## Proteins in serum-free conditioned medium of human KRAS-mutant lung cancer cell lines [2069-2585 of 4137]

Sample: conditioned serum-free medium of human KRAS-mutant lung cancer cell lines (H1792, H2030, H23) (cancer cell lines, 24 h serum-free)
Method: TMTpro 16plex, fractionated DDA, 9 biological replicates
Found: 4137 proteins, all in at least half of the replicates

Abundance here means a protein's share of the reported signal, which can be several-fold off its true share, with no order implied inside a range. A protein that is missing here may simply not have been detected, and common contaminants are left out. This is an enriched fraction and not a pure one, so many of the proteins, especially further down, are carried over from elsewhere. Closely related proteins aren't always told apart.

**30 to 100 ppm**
AAMP: known location: cell membrane and cytoplasm; AARSD1: known location: cytoplasm; ABCF2; ABI1: known location: cytoplasm and nucleus; ACADVL: known location: mitochondrion; ACOT1: known location: cytoplasm and cytosol; ACOT13: known location: cytoplasm and cytosol; ACTC1: known location: cytoplasm and cytoskeleton; ADAM15: known location: endomembrane system and cell junction; ADD3: known location: cytoplasm and cytoskeleton; ADGRE5: known location: cell membrane and secreted; ADGRG1: known location: cell membrane and secreted; ADIRF: known location: nucleus; AGA: known location: lysosome; AGO2: known location: cytoplasm and p-body; AK3: known location: mitochondrion; AKAP13: known location: cytoplasm and cytosol.
AKAP9: known location: Golgi and cytoplasm; AKR7A2: known location: mitochondrion and Golgi; ALDH18A1: known location: mitochondrion; ANG: known location: secreted and nucleus; ANTXR1: known location: cell membrane and cell projection; ANXA7; AP3M1: known location: Golgi and cytoplasmic vesicle membrane; AQR: known location: nucleus and nucleoplasm; ARF6: known location: cytoplasm and cytosol; ARFGAP1: known location: cytoplasm and Golgi; ARFGAP2: known location: cytoplasm and Golgi; ARHGEF2: known location: cytoplasm and cytoskeleton; ARHGEF7: known location: cell junction and focal adhesion; ARID1A: known location: nucleus; ARIH1: known location: cytoplasm and nucleus; ARK2N: known location: nucleus; ARPIN: known location: cell projection and lamellipodium.
ARRB1: known location: cytoplasm and nucleus; ARRDC1: known location: cell membrane; ASAH1: known location: lysosome and secreted; ASDURF: known location: cytoplasm; ASH2L: known location: nucleus; ASMTL; ATF6B: known location: endoplasmic reticulum and nucleus; ATP1B3: known location: apical cell membrane and basolateral cell membrane; ATP2B4: known location: cell membrane and cell projection; ATP5F1D: known location: mitochondrion; ATP6V1C1: known location: cytoplasmic vesicle and secretory vesicle; ATP6V1E1: known location: apical cell membrane and cytoplasmic vesicle; ATP6V1G1: known location: apical cell membrane; ATP6V1H: known location: cytoplasmic vesicle and clathrin-coated vesicle membrane; ATRX: known location: nucleus and chromosome; ATXN2: known location: cytoplasm; B3GAT3: known location: Golgi.
B3GNT2: known location: Golgi; B3GNT7: known location: Golgi; B4GALT3: known location: Golgi; BABAM1: known location: cytoplasm and nucleus; BAX: known location: mitochondrion and cytoplasm; BCAR1: known location: cell junction and focal adhesion; BCAS2: known location: nucleus and nucleolus; BCL2L13: known location: mitochondrion and nucleus; BID: known location: cytoplasm and mitochondrion; BIRC6: known location: Golgi and endosome; BMS1: known location: nucleus and nucleolus; BPNT2: known location: Golgi; C19orf53; C1orf52; CAMK2D: known location: cell membrane and sarcolemma; CAPS: known location: cytoplasm; CASK: known location: nucleus and cytoplasm.
CAVIN2: known location: cytoplasm and cytosol; CBFB: known location: nucleus; CCDC12; CCDC43; CCDC47: known location: endoplasmic reticulum and rough endoplasmic reticulum membrane; CCS: known location: cytoplasm; CD151: known location: cell membrane; CD58: known location: cell membrane; CDK12: known location: nucleus; CDK13: known location: nucleus; CDK5RAP3: known location: endoplasmic reticulum and cytoplasm; CEMIP2: known location: cell membrane; CGB3: known location: secreted; CHAMP1: known location: nucleus and chromosome; CHCHD4: known location: mitochondrion; CHMP2A: known location: late endosome membrane and nucleus; CHMP3: known location: cytoplasm and cytosol.
CLASP1: known location: cytoplasm and cytoskeleton; CLCC1: known location: endoplasmic reticulum; CLIP2: known location: cytoplasm and cytoskeleton; CLN5: known location: lysosome and membrane; CMSS1; COA4: known location: mitochondrion; COL14A1: known location: secreted and extracellular space; COL17A1: known location: cell junction and hemidesmosome; COPS7A: known location: cytoplasm and nucleus; COPS8: known location: cytoplasm and nucleus; COX17: known location: mitochondrion and cytoplasm; CPNE3: known location: nucleus and cytoplasm; CPNE8; CPPED1: known location: cytoplasm; CPSF2: known location: nucleus; CREG1: known location: secreted; CRELD2: known location: endoplasmic reticulum.
CRYBG1; CRYZL1: known location: early endosome; CSK: known location: cytoplasm and cell membrane; CSNK1A1: known location: cytoplasm and cytoskeleton; CSNK2B: known location: nucleus; CSRP2: known location: nucleus; CST4: known location: secreted; CTPS2; CTSS: known location: lysosome and secreted; CUL5: known location: nucleus; CUX1: known location: nucleus; CWF19L1; CXADR: known location: cell membrane and basolateral cell membrane; CXCL8: known location: secreted; DBR1: known location: nucleus; DCK: known location: nucleus; DCTD.
DCTN3: known location: cytoplasm and cytoskeleton; DCXR: known location: membrane; DDI2: known location: cytoplasm and cytosol; DDR1: known location: cell membrane and secreted; DDX39A: known location: nucleus and cytoplasm; DDX47: known location: nucleus and nucleolus; DHPS; DHX16: known location: nucleus and nucleoplasm; DHX38: known location: nucleus; DIABLO: known location: mitochondrion and cytoplasm; DIP2B: known location: cell projection and dendrite; DLAT: known location: mitochondrion; DNAAF10: known location: dynein axonemal particle; DNAAF5: known location: cytoplasm and dynein axonemal particle; DNAJB4: known location: cytoplasm and cell membrane; DNAJC10: known location: endoplasmic reticulum; DPF2: known location: nucleus and cytoplasm.
DR1: known location: nucleus; DRG2: known location: nucleus and cytoplasm; DUSP23: known location: cytoplasm and cytosol; ECHDC1: known location: cytoplasm and cytosol; EDC4: known location: cytoplasm and p-body; EFNB2: known location: cell membrane and cell junction; EHD2: known location: cell membrane and membrane; EIF2AK2: known location: cytoplasm and nucleus; EIF2B2: known location: cytoplasm and cytosol; EIF2B3: known location: cytoplasm and cytosol; EIPR1: known location: Golgi; ELAC2: known location: mitochondrion and nucleus; ELOA: known location: nucleus; EMILIN1: known location: secreted and extracellular space; ENG: known location: cell membrane; ENSEMBL:ENSBTAP00000007350 ((Bos taurus) similar to Complement C4-A precursor); ENSEMBL:ENSBTAP00000031360 ((Bos taurus) 55 kDa protein).
ENSEMBL:ENSBTAP00000034412 ((Bos taurus) similar to C4b-binding protein alpha chain); ENY2: known location: nucleus and nucleoplasm; EPS8L2: known location: cytoplasm and cell projection; EREG: known location: secreted and extracellular space; ERVMER34-1: known location: cell membrane and secreted; ESYT1: known location: endoplasmic reticulum and cell membrane; ETFA: known location: mitochondrion; EXOSC10: known location: cytoplasm and nucleus; EXOSC6: known location: cytoplasm and nucleus; EXOSC8: known location: cytoplasm and nucleus; F10: known location: secreted; FAHD1: known location: mitochondrion and cytoplasm; FAM20B: known location: Golgi; FBLN2: known location: secreted and extracellular space; FBXO22: known location: cytoplasm and nucleus; FDX1: known location: mitochondrion; FGFBP1: known location: secreted and extracellular space.
FGFR1: known location: cell membrane and nucleus; FHOD1: known location: cytoplasm and cytoskeleton; FKBP14: known location: endoplasmic reticulum; FKBP15: known location: cytoplasm and cell projection; FKBP1A: known location: cytoplasm and cytosol; FMR1: known location: cytoplasm and cytoplasmic ribonucleoprotein granule; FN3KRP; FNTA; FURIN: known location: Golgi and cell membrane; GABARAPL2: known location: cytoplasmic vesicle and autophagosome; GALC: known location: lysosome; GALE; GALK1; GALK2; GALNT1: known location: Golgi and secreted; GAPVD1: known location: membrane and endosome; GATAD2A: known location: nucleus and chromosome.
GBP1: known location: cytoplasmic vesicle membrane and Golgi; GCHFR: known location: nucleus and cytoplasm; GCSH: known location: mitochondrion; GDF15: known location: secreted; GFUS; GID8: known location: cytoplasm and nucleus; GIGYF2; GIMAP4: known location: cytoplasm and cytosol; GINS4: known location: nucleus and chromosome; GLUL: known location: cytoplasm and cytosol; GMDS; GMPPB: known location: cytoplasm; GNAI2: known location: cytoplasm and cytoskeleton; GNAI3: known location: cytoplasm and cell membrane; GNE: known location: cytoplasm and cytosol; GNPDA2: known location: cytoplasm; GNPTG: known location: secreted and Golgi.
GOLGA4: known location: cytoplasm and Golgi; GOLIM4: known location: Golgi and endosome membrane; GOLM2: known location: membrane; GPATCH4; GPKOW: known location: nucleus; GREM1: known location: secreted; GRIPAP1: known location: early endosome membrane and recycling endosome membrane; GRSF1: known location: mitochondrion and cytoplasm; GTF2A2: known location: nucleus; GTF2E1: known location: nucleus; GTF2F2: known location: nucleus; H1-10: known location: nucleus and chromosome; H2AC20: known location: nucleus and chromosome; H2AX: known location: nucleus and chromosome; HAGH: known location: mitochondrion and cytoplasm; HBS1L: known location: cytoplasm; HCLS1: known location: membrane and cytoplasm.
HDGFL3: known location: nucleus; HIP1: known location: cytoplasm and nucleus; HNRNPH2: known location: nucleus and nucleoplasm; HNRNPLL; HOOK3: known location: cytoplasm and cytoskeleton; HSBP1: known location: nucleus; HSP90AA2P: known location: cytoplasm; HSPA14: known location: cytoplasm and cytosol; HTRA2: known location: mitochondrion and endoplasmic reticulum; ICAM2: known location: membrane and cell projection; IFI16: known location: nucleus and cytoplasm; IFI30: known location: secreted and lysosome; IFI35: known location: cytoplasm and nucleus; IGBP1: known location: cytoplasm; IGF2BP1: known location: nucleus and cytoplasm; IGF2BP2: known location: nucleus and cytoplasm; IGFBPL1: known location: secreted.
IL1RAP: known location: cell membrane and secreted; IL1RL1: known location: cell membrane and secreted; INF2: known location: cytoplasm and perinuclear region; ITPA: known location: cytoplasm; KDM1A: known location: nucleus and chromosome; KDM2A: known location: nucleus and nucleoplasm; KGD4: known location: mitochondrion; KIAA1143; KIF11: known location: cytoplasm and cytoskeleton; KIRREL1: known location: cell membrane; KPNA1: known location: cytoplasm and nucleus; KPNA3: known location: cytoplasm and nucleus; KRT7; L1RE1: known location: nucleus and nucleolus; L3HYPDH; LAMA1: known location: secreted and extracellular space; LAMP2: known location: lysosome and endosome membrane.
LBR: known location: nucleus and endoplasmic reticulum; LETM1: known location: mitochondrion; LIMS1: known location: cell junction and focal adhesion; LIN7C: known location: cell membrane and basolateral cell membrane; LLPH: known location: nucleus and nucleolus; LRP11: known location: membrane; LSM12: known location: cytoplasm; LSM6: known location: cytoplasm and nucleus; LUC7L; LXN: known location: cytoplasm; LYPLAL1: known location: cytoplasm and cytosol; LZTFL1: known location: cytoplasm; MAP1S: known location: nucleus and cytoplasm; MAP2K2: known location: cytoplasm and membrane; MAP2K3; MAPKAPK3: known location: nucleus and cytoplasm; MAX: known location: nucleus and cell projection.
MBNL1: known location: nucleus and cytoplasm; MCCC2: known location: mitochondrion; METAP1: known location: cytoplasm; MGP: known location: secreted; MICB: known location: cell membrane; MOB1B: known location: cytoplasm and nucleus; MORF4L1: known location: nucleus; MOV10: known location: cytoplasm and p-body; MPST: known location: cytoplasm and mitochondrion; MPZL1: known location: membrane; MTHFD2: known location: mitochondrion; MUC5B: known location: secreted; MXRA8: known location: cell membrane and cell junction; MYH14; NADSYN1; NAGA: known location: lysosome; NBN: known location: nucleus and chromosome.
NCAPG: known location: nucleus and cytoplasm; NDE1: known location: cytoplasm and cytoskeleton; NECTIN1: known location: cell membrane and cell junction; NELFB: known location: nucleus; NEMF: known location: cytoplasm and cytosol; NEU1: known location: lysosome and cell membrane; NEXN: known location: cytoplasm and cytoskeleton; NF2: known location: cell projection and filopodium membrane; NFU1: known location: mitochondrion and cytoplasm; NFYC: known location: nucleus; NHLRC2: known location: cytoplasm and cytosol; NIP7: known location: nucleus and nucleolus; NIPSNAP3A: known location: cytoplasm and cytosol; NOC3L: known location: nucleus and nucleolus; NOG: known location: secreted; NOL6: known location: nucleus and nucleolus; NOP14: known location: nucleus and nucleolus.
NOTUM: known location: secreted; NPM3: known location: nucleus and nucleolus; NPTX2: known location: secreted; NPTXR: known location: membrane; NR2C2AP: known location: nucleus; NRBP1: known location: cytoplasm and cell cortex; NT5C: known location: cytoplasm; NUDCD2: known location: chromosome and centromere; NUDCD3; NUDT3: known location: cytoplasm and nucleus; NUP35: known location: nucleus and nuclear pore complex; OAT: known location: mitochondrion; OGA: known location: nucleus and cytoplasm; OGFOD1: known location: cytoplasm and nucleus; OGT: known location: nucleus and cytoplasm; OPTN: known location: cytoplasm and perinuclear region; OSGEP: known location: cytoplasm and nucleus.
OSTF1: known location: cytoplasm; OTUD6B; PACSIN3: known location: cytoplasm and cell membrane; PALLD: known location: cytoplasm and cytoskeleton; PAPOLA: known location: cytoplasm and nucleus; PCBD1: known location: cytoplasm and nucleus; PCDHGC3: known location: cell membrane; PCSK6: known location: secreted and endoplasmic reticulum; PDHA1: known location: mitochondrion; PDHB: known location: mitochondrion; PDIA5: known location: endoplasmic reticulum; PDLIM2: known location: cytoplasm and nucleus; PDRG1: known location: cytoplasm; PDXP: known location: cytoplasm and cytosol; PDZD11: known location: secreted and cytoplasm; PEF1: known location: cytoplasm and endoplasmic reticulum; PGK2: known location: cytoplasm.
PGM2L1: known location: cytoplasm and cytosol; PGRMC1: known location: microsome membrane and smooth endoplasmic reticulum membrane; PHAX: known location: nucleus and nucleoplasm; PITPNA: known location: cytoplasm and nucleus; PKN2: known location: cytoplasm and nucleus; PKP3: known location: nucleus and cell junction; PLCG1: known location: cell projection and lamellipodium; PLD3: known location: endoplasmic reticulum and lysosome; PLEKHA5: known location: cytoplasm; PM20D2; PML: known location: nucleus and nucleoplasm; PMPCB: known location: mitochondrion; POGLUT3: known location: endoplasmic reticulum; POLD1: known location: nucleus; POLE3: known location: nucleus; POLR1B: known location: nucleus and nucleolus; POLR2G: known location: nucleus.
PPFIA1: known location: cytoplasm and cell cortex; PPFIBP1: known location: cytoplasm and cell cortex; PPHLN1: known location: nucleus and cytoplasm; PPM1A: known location: nucleus and cytoplasm; PPM1B: known location: cytoplasm and cytosol; PPP1CB: known location: cytoplasm and nucleus; PPP4C: known location: cytoplasm and nucleus; PPP4R2: known location: cytoplasm and cytoskeleton; PPP6R3: known location: cytoplasm and nucleus; PRMT3: known location: cytoplasm and cytosol; PRNP: known location: cell membrane and Golgi; PRTFDC1; PSMB10: known location: cytoplasm and nucleus; PSPH: known location: cytoplasm and cytosol; PTGR2: known location: cytoplasm; PTK2: known location: cell junction and focal adhesion; PTPN1: known location: endoplasmic reticulum.
PTPN23: known location: nucleus and cytoplasm; PUDP; QPCT: known location: secreted; RAB35: known location: cell membrane and membrane; RABGAP1: known location: cytoplasm and cytosol; RABL6: known location: cytoplasm and nucleus; RACGAP1: known location: nucleus and cytoplasm; RALA: known location: cell membrane and cleavage furrow; RAP1B: known location: cell membrane and cytoplasm; RBKS: known location: cytoplasm and nucleus; RBM34: known location: nucleus and nucleolus; RCOR1: known location: nucleus; RELA: known location: nucleus and cytoplasm; RMDN1: known location: cytoplasm and cytoskeleton; RMDN3: known location: mitochondrion and cytoplasm; RNF113A: known location: nucleus; ROBO1: known location: cell membrane and cell projection.
RPA3: known location: nucleus; RPL37A: known location: cytoplasm; RPN1: known location: endoplasmic reticulum and melanosome; RPS26: known location: cytoplasm and cytosol; RRAS: known location: cell membrane; RRP1: known location: nucleus and nucleolus; RRP12: known location: nucleus and nucleolus; RTF2: known location: chromosome; S100A16: known location: nucleus and nucleolus; SAAL1: known location: nucleus; SAP18: known location: nucleus and cytoplasm; SBNO1: known location: nucleus; SCAF11: known location: nucleus; SCAF4: known location: nucleus; SCAF8: known location: nucleus; SCAMP3: known location: membrane; SCLY: known location: cytoplasm and cytosol.
SCPEP1: known location: secreted; SEC23B: known location: cytoplasmic vesicle and copii-coated vesicle membrane; SEC24D: known location: cytoplasmic vesicle and copii-coated vesicle membrane; SELENBP1: known location: nucleus and cytoplasm; SEPTIN8: known location: cytoplasm and cytoskeleton; SERF2; SETD3: known location: cytoplasm and nucleus; SEZ6L2: known location: cell membrane and endoplasmic reticulum; SGSH: known location: lysosome; SGTB; SH3GLB1: known location: cytoplasm and Golgi; SHC1: known location: cytoplasm and cell junction; SIN3A: known location: nucleus and nucleolus; SLC12A2: known location: basolateral cell membrane; SLC39A10: known location: cell membrane and apical cell membrane; SLIT2: known location: secreted; SMAP1: known location: cell membrane.
SMARCE1: known location: nucleus; SMYD5: known location: cytoplasm; SNAP29: known location: cytoplasm and Golgi; SNRPC: known location: nucleus; SNX3: known location: early endosome and cytoplasmic vesicle; SNX9: known location: cytoplasmic vesicle membrane and cell membrane; SPAG7: known location: nucleus; SPECC1L: known location: cytoplasm and cytoskeleton; SPINT2: known location: cell membrane and cytoplasm; SPTBN2: known location: cytoplasm and cytoskeleton; SQSTM1: known location: cytoplasmic vesicle and autophagosome; SREK1: known location: nucleus; SRP54: known location: nucleus and cytoplasm; SRSF5: known location: nucleus; STAM2: known location: cytoplasm and early endosome membrane; STK10: known location: cell membrane; STK24: known location: cytoplasm and nucleus.
STOM: known location: cell membrane and cytoplasm; STRN3: known location: cytoplasm and membrane; STUB1: known location: cytoplasm and nucleus; STX12: known location: endosome membrane and Golgi; STXBP3: known location: cytoplasm and cytosol; SULF2: known location: endoplasmic reticulum and Golgi; SUMF2: known location: endoplasmic reticulum; SUMO3: known location: cytoplasm and nucleus; SUMO4; TAOK3: known location: cytoplasm and cell membrane; TBCD: known location: cell junction and tight junction; TCEAL3: known location: nucleus; TERF2: known location: nucleus and chromosome; TERF2IP: known location: nucleus and cytoplasm; TGFBR3: known location: cell membrane and secreted; TIAL1: known location: nucleus and cytoplasm; TIMM8A: known location: mitochondrion.
TIMM8B: known location: mitochondrion; TMPO: known location: nucleus and chromosome; TNFAIP6: known location: secreted; TNFRSF1A: known location: cell membrane and Golgi; TNFRSF8: known location: cell membrane and cytoplasm; TOLLIP: known location: cytoplasm and endosome; TOX4: known location: nucleus and chromosome; TRIAP1: known location: mitochondrion; TRIP4: known location: nucleus and cytoplasm; TRMT112: known location: nucleus and nucleoplasm; TUBB4B: known location: cytoplasm and cytoskeleton; TXN2: known location: mitochondrion; TXNDC9: known location: cytoplasm and nucleus; TXNL4A: known location: nucleus; UBE2A: known location: late endosome and lysosome; UBE2D3: known location: cell membrane and endosome membrane; UBE2O: known location: cytoplasm and nucleus.
UBE2R2; UBE2S; UBE2Z: known location: cytoplasm and nucleus; UBE3A: known location: cytoplasm and nucleus; UBQLN2: known location: cytoplasm and nucleus; UBQLN4: known location: nucleus and cytoplasm; UBR7; UBXN7: known location: nucleus; UMPS; UPF3B: known location: nucleus and cytoplasm; UPP1; USP24; USP47: known location: cytoplasm; USP8: known location: cytoplasm and nucleus; UTP18: known location: nucleus and nucleolus; UTP25: known location: nucleus and nucleolus; UTRN: known location: postsynaptic cell membrane and cytoplasm.
VAMP8: known location: lysosome and early endosome membrane; VCL: known location: cell membrane and cell junction; VIRMA: known location: nucleus and nucleoplasm; VRK1: known location: nucleus and cytoplasm; WASL: known location: cytoplasm and cytoskeleton; WDR26: known location: cytoplasm and nucleus; WDR43: known location: nucleus and nucleolus; WDR48: known location: nucleus and cytoplasm; WDR70; WDR82: known location: nucleus and chromosome; WTAP: known location: nucleus and nucleoplasm; XYLT2: known location: Golgi and secreted; YIPF3: known location: cell membrane and cytoplasm; YME1L1: known location: mitochondrion; ZCCHC8: known location: nucleus and nucleoplasm; ZDHHC5: known location: cell membrane and synapse; ZFAND6: known location: cytoplasm.
ZMAT2: known location: nucleus; ZMYND8: known location: nucleus and chromosome; ZNF207: known location: nucleus and chromosome; ZNF326: known location: nucleus; ZNF622: known location: cytoplasm and nucleus; ZNF830: known location: nucleus and chromosome; ZNRD2: known location: cytoplasm.